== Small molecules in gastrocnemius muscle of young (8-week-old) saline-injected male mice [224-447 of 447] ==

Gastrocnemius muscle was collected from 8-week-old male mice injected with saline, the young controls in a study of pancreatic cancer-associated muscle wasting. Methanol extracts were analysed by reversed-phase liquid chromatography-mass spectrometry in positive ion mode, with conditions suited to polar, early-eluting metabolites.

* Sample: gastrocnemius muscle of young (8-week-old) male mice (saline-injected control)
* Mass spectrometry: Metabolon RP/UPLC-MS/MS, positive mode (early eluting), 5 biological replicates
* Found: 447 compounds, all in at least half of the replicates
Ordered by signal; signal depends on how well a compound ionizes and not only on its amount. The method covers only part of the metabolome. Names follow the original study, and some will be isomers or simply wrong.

rank	name
224	ADP-ribose
225	2,4-Dihydroxybutyric acid
226	DG 18:1_18:2
227	CAR 22:6 (tentative)
228	PC P-16:0/18:1 (tentative)
229	SM 37:1;O2 (tentative)
230	2-Hydroxyglutaric acid
231	N-Monomethylarginine
232	CAR 15:0 (tentative)
233	FA 22:1
234	N-Methylproline
235	4-Hydroxyphenyllactic acid
236	MG 14:0
237	CAR 20:0 (tentative)
238	DG 18:2_18:2 (tentative)
239	Benzoic acid
240	Glycerol
241	SM 18:1;O2/22:1 or SM 18:2;O2/22:0 or SM 16:1;O2/24:1 (tentative)
242	FA 19:1
243	N-Acetyltaurine
244	Ethylmalonic acid
245	S-Adenosylmethionine
246	Uric acid
247	Adenine
248	Orotic acid
249	Methylguanidine
250	SM 18:1;O2/23:0 (tentative)
251	SM 33:1;O2 (tentative)
252	CAR 12:1
253	HexCer 18:1;O2/18:0
254	CAR 22:5 (tentative)
255	PG 16:0_18:2
256	Cysteinylglycine
257	Sphingosine
258	LPI 20:4 (tentative)
259	PE P-16:0/18:2 (tentative)
260	FA 16:2
261	MG 20:4
262	MG 16:1 (tentative)
263	Uracil
264	UMP
265	FA 10:0
266	Tauromuricholic acid
267	PE 18:2_18:2 (tentative)
268	Maleic acid
269	1-Methylhistidine
270	2,3-Dihydroxybutyric acid
271	SM 36:0;O2 (tentative)
272	Fructose
273	3-Hydroxyoleic acid (tentative)
274	PE 18:1_18:1
275	Methylsuccinic acid
276	LPC 20:4 (tentative)
277	PE 18:0/18:1
278	LPE P-16:0 (tentative)
279	N-delta-Acetylornithine
280	Phenylacetylglycine
281	Phosphoethanolamine
282	Phosphopantetheine
283	PI 16:0/18:1 (tentative)
284	FA 19:0
285	MG 22:6 (tentative)
286	Mannitol or Sorbitol
287	Taurocyamine
288	Glycerophosphoethanolamine
289	Imidazolepropionic acid
290	LPE 18:1
291	Thymidine
292	N1-Methyl-2-pyridone-5-carboxamide
293	Ribonic acid
294	Nicotinamide N-oxide
295	N-Acetylglycine
296	Adenylosuccinic acid
297	FA 8:0
298	CAR 10:0;OH
299	CAR 3:0;DC
300	DG 16:0_18:2 (tentative)
301	N-Acetylglutamine
302	2-O-Methylascorbic acid
303	CAR 22:2 (tentative)
304	LPE 18:0 (tentative)
305	5-(Galactosylhydroxy)lysine
306	Galactitol
307	Fructosyllysine
308	3-Hydroxytetradecanoic acid
309	Gluconic acid
310	LPE 20:4 (tentative)
311	LPE P-18:0 (tentative)
312	Mead acid
313	LPE P-18:1 (tentative)
314	Hexanoylglycine
315	LPE 18:2 (tentative)
316	Imidazolelactic acid
317	Glycerophosphoglycerol
318	Gulonic acid (tentative)
319	N-Palmitoyltaurine
320	SM 18:1;O2/14:0 or SM 16:1;O2/16:0 (tentative)
321	PS 18:1_18:1
322	Equol sulfate
323	DG 18:0_22:6 (tentative)
324	N-Acetylmethionine
325	Spermine
326	6-Phosphogluconic acid
327	N-Acetylglutamic acid
328	PG 18:0/18:1
329	3-Amino-2-piperidone
330	2-Hydroxyheptanoic acid (tentative)
331	FA 14:2 (tentative)
332	CAR 22:1 (tentative)
333	FAD
334	N-Stearoyltaurine
335	SM 38:2;O2 (tentative)
336	CAR 5:0
337	Galactose 1-phosphate
338	N-Glycolylneuraminic acid
339	HexCer 18:1;O2/16:0
340	CAR 22:4 (tentative)
341	PC P-16:0/16:1 (tentative)
342	1-Methylhistamine
343	LPG 16:0 (tentative)
344	LPS 18:0 (tentative)
345	Cinnamoylglycine
346	FA 7:0
347	2'-Deoxyuridine
348	Prolylglycine
349	Adenosine 3',5'-diphosphate
350	Argininosuccinic acid
351	Serotonin
352	N-Formylmethionine
353	Cystathionine
354	Mannonic acid (tentative)
355	NMN
356	CAR 8:0;OH
357	N-Acetylarginine
358	N-Acetylcarnosine
359	SM 39:1;O2 (tentative)
360	Arabitol or Xylitol
361	Azelaic acid
362	Sphinganine
363	Putrescine
364	Isovalerylglycine
365	Kynurenine
366	PI 16:0/20:4 (tentative)
367	3,4-Dihydroxybutyric acid
368	CDP-choline
369	MG 15:0
370	MG 20:3
371	Linoleoyl ethanolamide
372	2-Hydroxyadipic acid
373	Oxalic acid
374	2,6-Dihydroxybenzoic acid
375	Indole-3-carboxaldehyde
376	N-Oleoyltaurine
377	PI 16:0/18:2
378	MG 18:3
379	Dehydroascorbic acid
380	gamma-Glutamyl-epsilon-lysine
381	LPC 16:1 (tentative)
382	Glycerophosphoinositol (tentative)
383	2-Oxoarginine (tentative)
384	O-Methyltyrosine
385	Succinoyltaurine
386	1-Carboxyethylvaline
387	LPI 16:0 (tentative)
388	CMP-N-acetylneuraminic acid
389	12,13-DiHOME
390	Indolelactic acid
391	Butyrylglycine
392	cis-3,4-Methyleneheptanoylcarnitine
393	Orotidine
394	7-Methylguanine
395	1-Methyl-4-imidazoleacetic acid
396	Hydroxytrimethyllysine (tentative)
397	4-Pyridoxic acid
398	FA 22:2
399	3-Hydroxydodecanoic acid
400	p-Cresol sulfate
401	Glycylvaline
402	3-Hydroxydecanoic acid
403	N-Acetylneuraminic acid
404	CDP-ethanolamine
405	CoA-glutathione (tentative)
406	Ribitol
407	3-Hydroxyoctanoic acid
408	1-Carboxyethylleucine
409	Sphingadienine
410	Cer 18:2;O2/16:0 (tentative)
411	2-Aminophenol sulfate
412	FA 12:1
413	Cysteine-glutathione disulfide
414	C-Glycosyltryptophan
415	Leucylglycine
416	3-Hydroxypyridine sulfate
417	CoA
418	2,3-Dihydroxyisovaleric acid
419	2-Methylcitric acid
420	beta-Citrylglutamic acid
421	N-Acetylphenylalanine
422	2-Hydroxyoctanoic acid
423	gamma-Glutamylleucine
424	1-Carboxyethylphenylalanine
425	2-Hydroxydecanoic acid
426	2-Hydroxyisocaproic acid
427	Homocitrulline
428	Sebacic acid
429	4-Methylcatechol sulfate
430	N6-Acetyllysine
431	Ethyl beta-glucopyranoside
432	N-Acetylleucine
433	2-Hydroxybehenic acid
434	4-Hydroxynonenal-glutathione
435	Tricarballylic acid
436	FMN
437	2-Hydroxy-3-methylvaleric acid
438	Retinol
439	N-Acetylputrescine
440	Phenyllactic acid
441	gamma-Glutamylhistidine
442	N-Acetylisoleucine
443	Leucylglutamine (tentative)
444	N-Acetyltyrosine
445	Valylglycine
446	1-Methyladenosine
447	Isoleucylglycine